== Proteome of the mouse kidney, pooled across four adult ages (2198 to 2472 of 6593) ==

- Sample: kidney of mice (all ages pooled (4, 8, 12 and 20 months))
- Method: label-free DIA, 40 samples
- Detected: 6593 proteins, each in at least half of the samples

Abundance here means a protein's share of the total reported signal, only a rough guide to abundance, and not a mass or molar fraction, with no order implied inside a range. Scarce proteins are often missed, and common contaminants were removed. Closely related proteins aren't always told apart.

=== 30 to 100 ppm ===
Gene,Accession,Protein
Aamdc,Q8R0P4,Mth938 domain-containing protein
Aarsd1,Q3THG9,Alanyl-tRNA editing protein Aarsd1
Abcb10,Q9JI39,"ATP-binding cassette sub-family B member 10, mitochondrial"
Acat3,Q80X81,Acetyl-Coenzyme A acetyltransferase 3
Acbd5,Q5XG73,Acyl-CoA-binding domain-containing protein 5
Actr10,Q9QZB7,Actin-related protein 10
Ada,P03958,Adenosine deaminase
Adck1,Q9D0L4,AarF domain-containing protein kinase 1
Adprs,Q8CG72,ADP-ribosylhydrolase ARH3
Agl,F8VPN4,Glycogen debrancher
Aldh1b1,Q9CZS1,"Aldehyde dehydrogenase X, mitochondrial"
Aldoc,P05063,Fructose-bisphosphate aldolase C
Ankfy1,Q810B6,Rabankyrin-5
Ap1m2,Q9WVP1,AP-1 complex subunit mu-2
Apip,Q9WVQ5,Methylthioribulose-1-phosphate dehydratase
Apoa4,P06728,Apolipoprotein A-IV
Appl1,Q8K3H0,DCC-interacting protein 13-alpha
Arfgef1,G3X9K3,Brefeldin A-inhibited guanine nucleotide-exchange protein 1
Arfip1,G5E8V9,Arfaptin-1
Arhgap18,Q8K0Q5,Rho GTPase-activating protein 18
Arhgap24,Q8C4V1,Rho GTPase-activating protein 24
Arhgef7,Q9ES28,Rho guanine nucleotide exchange factor 7
Arl6,O88848,ADP-ribosylation factor-like protein 6
Armc10,Q9D0L7,Armadillo repeat-containing protein 10
Arpin,Q9D0A3,Arpin
Arrb1,Q8BWG8,Beta-arrestin-1
Aspscr1,Q8VBT9,Tether containing UBX domain for GLUT4
Atp13a1,Q9EPE9,Endoplasmic reticulum transmembrane helix translocase
Atp1b3,P97370,Sodium/potassium-transporting ATPase subunit beta-3
Atp2b4,Q6Q477,Plasma membrane calcium-transporting ATPase 4
Atp6v0d2,Q80SY3,V-type proton ATPase subunit d 2
Baiap2,Q8BKX1,BAR/IMD domain-containing adapter protein 2
Bax,Q07813,Apoptosis regulator BAX
Bid,P70444,BH3-interacting domain death agonist
Bsn,O88737,Protein bassoon
Cadm4,Q8R464,Cell adhesion molecule 4
Carhsp1,Q9CR86,Calcium-regulated heat stable protein 1
Casp6,O08738,Caspase-6
Cbx1,P83917,Chromobox protein homolog 1
Ccar1,Q8CH18,Cell division cycle and apoptosis regulator protein 1
Ccar2,Q8VDP4,Cell cycle and apoptosis regulator protein 2
Ccdc51,Q3URS9,Mitochondrial potassium channel
Ccdc90b,Q8C3X2,"Coiled-coil domain-containing protein 90B, mitochondrial"
Cdhr2,E9Q7P9,Cadherin-related family member 2
Celf1,P28659,CUGBP Elav-like family member 1
Cfb,P04186,Complement factor B
Chd4,Q6PDQ2,Chromodomain-helicase-DNA-binding protein 4
Chmp3,Q9CQ10,Charged multivesicular body protein 3
Chp1,P61022,Calcineurin B homologous protein 1
Cldn10,Q9Z0S6,Claudin-10
Col15a1,O35206,Collagen alpha-1(XV) chain
Commd4,Q9CQ02,COMM domain-containing protein 4
Commd6,Q3V4B5,COMM domain-containing protein 6
Cops7a,Q9CZ04,COP9 signalosome complex subunit 7a
Coq5,Q9CXI0,"2-methoxy-6-polyprenyl-1,4-benzoquinol methylase, mitochondrial"
Cox15,Q8BJ03,Heme A synthase COX15
Cox7a2l,Q61387,"Cytochrome c oxidase subunit 7A2-like, mitochondrial"
Cpped1,Q8BFS6,Serine/threonine-protein phosphatase CPPED1
Csnk2a1,Q60737,Casein kinase II subunit alpha
Ctbs,Q8R242,Di-N-acetylchitobiase
Cul3,Q9JLV5,Cullin-3
Cyp2a5,P20852,Cytochrome P450 2A5
Cyp2d9,P11714,Cytochrome P450 2D9
Cyp7b1,Q60991,Cytochrome P450 7B1
Dcaf8,Q8N7N5,DDB1- and CUL4-associated factor 8
Dctn5,Q9QZB9,Dynactin subunit 5
Dctn6,Q9WUB4,Dynactin subunit 6
Dguok,Q9QX60,"Deoxyguanosine kinase, mitochondrial"
Dhcr24,Q8VCH6,Delta(24)-sterol reductase
Dhodh,O35435,"Dihydroorotate dehydrogenase (quinone), mitochondrial"
Dhrs3,O88876,Short-chain dehydrogenase/reductase 3
Dhrs7b,Q99J47,Dehydrogenase/reductase SDR family member 7B
Dmac2l,Q9CRA7,"ATP synthase subunit s, mitochondrial"
Dnajb11,Q99KV1,DnaJ homolog subfamily B member 11
Dnajc8,Q6NZB0,DnaJ homolog subfamily C member 8
Drap1,Q9D6N5,Dr1-associated corepressor
Dusp3,Q9D7X3,Dual specificity protein phosphatase 3
Dysf,Q9ESD7,Dysferlin
Ecsit,Q9QZH6,"Evolutionarily conserved signaling intermediate in Toll pathway, mitochondrial"
Efhd2,Q9D8Y0,EF-hand domain-containing protein D2
Eif3j1/Eif3j2,Q3UGC7,Eukaryotic translation initiation factor 3 subunit J-A
Eif3m,Q99JX4,Eukaryotic translation initiation factor 3 subunit M
Emc7,Q9EP72,Endoplasmic reticulum membrane protein complex subunit 7
Enah,Q03173,Protein enabled homolog
Epb41l5,Q8BGS1,Band 4.1-like protein 5
Ergic1,Q9DC16,Endoplasmic reticulum-Golgi intermediate compartment protein 1
Exoc7,O35250,Exocyst complex component 7
Faah,O08914,Fatty-acid amide hydrolase 1
Fads2,Q9Z0R9,Acyl-CoA 6-desaturase
Far1,Q922J9,Fatty acyl-CoA reductase 1
Fbxo22,Q78JE5,F-box only protein 22
Fgg,Q8VCM7,Fibrinogen gamma chain
Flad1,Q8R123,FAD synthase
Flot2,Q60634,Flotillin-2
Fn1,P11276,Fibronectin
Fn3k,Q9ER35,Fructosamine-3-kinase
Fn3krp,Q8K274,Ketosamine-3-kinase
Foxred1,Q3TQB2,FAD-dependent oxidoreductase domain-containing protein 1
Fuom,Q8R2K1,Fucose mutarotase
G3bp2,P97379,Ras GTPase-activating protein-binding protein 2
Gabarapl1,Q8R3R8,Gamma-aminobutyric acid receptor-associated protein-like 1
Gadd45gip1,Q9CR59,Large ribosomal subunit protein mL64
Galc,P54818,Galactocerebrosidase
Galnt11,Q921L8,Polypeptide N-acetylgalactosaminyltransferase 11
Gbp7,Q91Z40,Guanylate-binding protein 7
Gfer,P56213,FAD-linked sulfhydryl oxidase ALR
Glrx2,Q923X4,"Glutaredoxin-2, mitochondrial"
Gmds,Q8K0C9,"GDP-mannose 4,6 dehydratase"
Gmps,Q3THK7,GMP synthase [glutamine-hydrolyzing]
Gprc5c,Q8K3J9,G-protein coupled receptor family C group 5 member C
Grb2,Q60631,Growth factor receptor-bound protein 2
Grsf1,Q8C5Q4,G-rich sequence factor 1
Gsk3b,Q9WV60,Glycogen synthase kinase-3 beta
Guk1,Q64520,Guanylate kinase
H1-1,P43275,Histone H1.1
Hcfc1,Q61191,Host cell factor 1
Hdhd5,Q91WM2,Haloacid dehalogenase-like hydrolase domain-containing 5
Hmgcs2,P54869,"Hydroxymethylglutaryl-CoA synthase, mitochondrial"
Hmgn5,Q9JL35,High mobility group nucleosome-binding domain-containing protein 5
Hrg,Q9ESB3,Histidine-rich glycoprotein
Hs1bp3,Q3TC93,HCLS1-binding protein 3
Hsbp1,Q9CQZ1,Heat shock factor-binding protein 1
Htra2,Q9JIY5,"Serine protease HTRA2, mitochondrial"
Icam1,P13597,Intercellular adhesion molecule 1
Igkv6-15,A0A140T8M5,Immunoglobulin kappa variable 6-15
Ilf2,Q9CXY6,Interleukin enhancer-binding factor 2
Impa2,Q91UZ5,Inositol monophosphatase 2
Ipo7,Q9EPL8,Importin-7
Itih3,Q61704,Inter-alpha-trypsin inhibitor heavy chain H3
Itpr1,P11881,"Inositol 1,4,5-trisphosphate-gated calcium channel ITPR1"
Iyd,Q9DCX8,Iodotyrosine deiodinase 1
Jmjd8,Q3TA59,JmjC domain-containing protein 8
Lamtor5,Q9D1L9,Ragulator complex protein LAMTOR5
Lars1,Q8BMJ2,"Leucine--tRNA ligase, cytoplasmic"
Llgl2,Q3TJ91,LLGL scribble cell polarity complex component 2
Ly6a,P05533,Lymphocyte antigen 6A-2/6E-1
Macf1,Q9QXZ0,"Microtubule-actin cross-linking factor 1, isoforms 1/2/3/4"
Maip1,Q8BHE8,"m-AAA protease-interacting protein 1, mitochondrial"
Manba,Q8K2I4,Beta-mannosidase
Map2k3,O09110,Dual specificity mitogen-activated protein kinase kinase 3
Mfn2,Q80U63,Mitofusin-2
Mien1,Q9CQ86,Migration and invasion enhancer 1
Mmaa,Q8C7H1,"Methylmalonic aciduria type A homolog, mitochondrial"
Mogs,Q80UM7,Mannosyl-oligosaccharide glucosidase
Mrpl11,Q9CQF0,Large ribosomal subunit protein uL11m
Mrpl13,Q9D1P0,Large ribosomal subunit protein uL13m
Mrpl15,Q9CPR5,Large ribosomal subunit protein uL15m
Mrpl18,Q9CQL5,Large ribosomal subunit protein uL18m
Mrpl2,Q9D773,Large ribosomal subunit protein uL2m
Mrpl21,Q9D1N9,Large ribosomal subunit protein bL21m
Mrpl24,Q9CQ06,Large ribosomal subunit protein uL24m
Mrpl28,Q9D1B9,Large ribosomal subunit protein bL28m
Mrpl42,Q9CPV3,Large ribosomal subunit protein mL42
Mrpl47,Q8K2Y7,Large ribosomal subunit protein uL29m
Mrpl53,Q9D1H8,Large ribosomal subunit protein mL53
Mrps11,Q9DCA2,Small ribosomal subunit protein uS11m
Mrps2,Q924T2,Small ribosomal subunit protein uS2m
Mrps25,Q9D125,Small ribosomal subunit protein mS25
Mrps9,Q9D7N3,Small ribosomal subunit protein uS9m
Msrb2,Q78J03,"Methionine-R-sulfoxide reductase B2, mitochondrial"
Mtatp6,P00848,ATP synthase F(0) complex subunit a
Mtfr1l,Q9CWE0,Mitochondrial fission regulator 1-like
Mtmr2,Q9Z2D1,"Phosphatidylinositol-3,5-bisphosphate 3-phosphatase MTMR2"
Mup20,Q5FW60,Major urinary protein 20
Mybbp1a,Q7TPV4,Myb-binding protein 1A
Myh14,Q6URW6,Myosin-14
Myo5b,P21271,Unconventional myosin-Vb
Nae1,Q8VBW6,NEDD8-activating enzyme E1 regulatory subunit
Nagk,Q9QZ08,N-acetyl-D-glucosamine kinase
Nectin2,P32507,Nectin-2
Nedd4,P46935,E3 ubiquitin-protein ligase NEDD4
Niban2,Q8R1F1,Protein Niban 2
Nif3l1,Q9EQ80,NIF3-like protein 1
Nudt7,Q99P30,Peroxisomal coenzyme A diphosphatase NUDT7
Nup160,Q9Z0W3,Nuclear pore complex protein Nup160
Nup85,Q8R480,Nuclear pore complex protein Nup85
Osbpl1a,Q91XL9,Oxysterol-binding protein-related protein 1
Oxa1l,Q8BGA9,Mitochondrial inner membrane protein OXA1L
Oxnad1,Q8VE38,Oxidoreductase NAD-binding domain-containing protein 1
Pabpn1,Q8CCS6,Polyadenylate-binding protein 2
Pals1,Q9JLB2,Protein PALS1
Pbld2,Q9CXN7,Phenazine biosynthesis-like domain-containing protein 2
Pcmt1,P23506,Protein-L-isoaspartate(D-aspartate) O-methyltransferase
Pea15,Q62048,Astrocytic phosphoprotein PEA-15
Pex19,Q8VCI5,Peroxisomal biogenesis factor 19
Pfdn1,Q9CWM4,Prefoldin subunit 1
Phf5a,P83870,PHD finger-like domain-containing protein 5A
Pkn2,Q8BWW9,Serine/threonine-protein kinase N2
Plekha6,Q7TQG1,Pleckstrin homology domain-containing family A member 6
Plg,P20918,Plasminogen
Plin3,Q9DBG5,Perilipin-3
Plp2,Q9R1Q7,Proteolipid protein 2
Plpp1,Q61469,Phospholipid phosphatase 1
Ppp1r7,Q3UM45,Protein phosphatase 1 regulatory subunit 7
Ppp2r5a,Q6PD03,Serine/threonine-protein phosphatase 2A 56 kDa regulatory subunit alpha isoform
Prep,Q9QUR6,Prolyl endopeptidase
Prkag1,O54950,5'-AMP-activated protein kinase subunit gamma-1
Prkcd,P28867,Protein kinase C delta type
Prmt1,Q9JIF0,Protein arginine N-methyltransferase 1
Prpf8,Q99PV0,Pre-mRNA-processing-splicing factor 8
Prxl2b,Q9DB60,Prostamide/prostaglandin F synthase
Ptdss2,Q9Z1X2,Phosphatidylserine synthase 2
Ptpn23,Q6PB44,Tyrosine-protein phosphatase non-receptor type 23
Ptpra,P18052,Receptor-type tyrosine-protein phosphatase alpha
Pygm,Q9WUB3,"Glycogen phosphorylase, muscle form"
Pym1,Q8CHP5,Partner of Y14 and mago
Rabac1,Q9Z0S9,Prenylated Rab acceptor protein 1
Rabggta,Q9JHK4,Geranylgeranyl transferase type-2 subunit alpha
Rap1gap,A2ALS5,Rap1 GTPase-activating protein 1
Rap2a,Q80ZJ1,Ras-related protein Rap-2a
Rbm8a,Q9CWZ3,RNA-binding protein 8A
Reep6,Q9JM62,Receptor expression-enhancing protein 6
Rfk,Q8CFV9,Riboflavin kinase
Rraga,Q80X95,Ras-related GTP-binding protein A
Sae1,Q9R1T2,SUMO-activating enzyme subunit 1
Sar1a,P36536,Small COPII coat GTPase SAR1A
Selenoo,Q9DBC0,"Protein adenylyltransferase SelO, mitochondrial"
Selenot,P62342,Thioredoxin reductase-like selenoprotein T
Serpina1a,P07758,Alpha-1-antitrypsin 1-1
Serpinb9,O08797,Leukocyte elastase inhibitor
Setd3,Q91WC0,Actin-histidine N-methyltransferase
Sf1,Q64213,Splicing factor 1
Sf3a1,Q8K4Z5,Splicing factor 3A subunit 1
Sf3a3,Q9D554,Splicing factor 3A subunit 3
Sf3b2,Q3UJB0,Splicing factor 3B subunit 2
Sgpp1,Q9JI99,Sphingosine-1-phosphate phosphatase 1
Sh3bgrl2,Q8BG73,SH3 domain-binding glutamic acid-rich-like protein 2
Sh3tc1,G3X9F6,SH3 domain and tetratricopeptide repeats 1
Skic8,Q9ERF3,Superkiller complex protein 8
Slc12a7,Q9WVL3,Solute carrier family 12 member 7
Slc22a26,E9Q6M5,"Solute carrier family 22 (organic cation transporter), member 26"
Slc22a7,Q91WU2,Solute carrier family 22 member 7
Slc25a17,O70579,Peroxisomal membrane protein PMP34
Slc26a1,P58735,Sulfate anion transporter 1
Slc29a1,Q9JIM1,Equilibrative nucleoside transporter 1
Slc33a1,Q99J27,Acetyl-coenzyme A transporter 1
Slc5a11,Q8K0E3,Sodium/myo-inositol cotransporter 2
Slco1a1,Q9QXZ6,Solute carrier organic anion transporter family member 1A1
Smad2,Q62432,Mothers against decapentaplegic homolog 2
Smc1a,Q9CU62,Structural maintenance of chromosomes protein 1A
Smpd2,O70572,Sphingomyelin phosphodiesterase 2
Smu1,Q3UKJ7,WD40 repeat-containing protein SMU1
Snrpd1,P62315,Small nuclear ribonucleoprotein Sm D1
Sorbs2,Q3UTJ2,Sorbin and SH3 domain-containing protein 2
Spag9,Q58A65,C-Jun-amino-terminal kinase-interacting protein 4
Spg7,Q3ULF4,Mitochondrial inner membrane m-AAA protease component paraplegin
Srp72,F8VQC1,Signal recognition particle subunit SRP72
Srp9,P49962,Signal recognition particle 9 kDa protein
Srrt,Q99MR6,Serrate RNA effector molecule homolog
Stam,P70297,Signal transducing adapter molecule 1
Stard5,Q9EPQ7,StAR-related lipid transfer protein 5
Stat5b,P42232,Signal transducer and activator of transcription 5B
Stk39,Q9Z1W9,STE20/SPS1-related proline-alanine-rich protein kinase
Stx4,P70452,Syntaxin-4
Tacstd2,Q8BGV3,Tumor-associated calcium signal transducer 2
Tars2,Q3UQ84,"Threonine--tRNA ligase, mitochondrial"
Tbrg4,Q91YM4,FAST kinase domain-containing protein 4
Tfrc,Q62351,Transferrin receptor protein 1
Thrap3,Q569Z6,Thyroid hormone receptor-associated protein 3
Timm21,Q8CCM6,Mitochondrial import inner membrane translocase subunit Tim21
Timm23,Q9WTQ8,Mitochondrial import inner membrane translocase subunit Tim23
Tmem254,P0DN89,Transmembrane protein 254
Tmx3,Q8BXZ1,Protein disulfide-isomerase TMX3
Treh,Q9JLT2,Trehalase
Uba2,Q9Z1F9,SUMO-activating enzyme subunit 2
Uggt1,Q6P5E4,UDP-glucose:glycoprotein glucosyltransferase 1
Unc119b,Q8C4B4,Protein unc-119 homolog B
Usp10,P52479,Ubiquitin carboxyl-terminal hydrolase 10
Usp15,Q8R5H1,Ubiquitin carboxyl-terminal hydrolase 15
Vasp,P70460,Vasodilator-stimulated phosphoprotein
Vbp1,P61759,Prefoldin subunit 3
Wbp2,P97765,WW domain-binding protein 2
Xdh,Q00519,Xanthine dehydrogenase/oxidase
Ykt6,Q9CQW1,Synaptobrevin homolog YKT6
Znf207,Q9JMD0,BUB3-interacting and GLEBS motif-containing protein ZNF207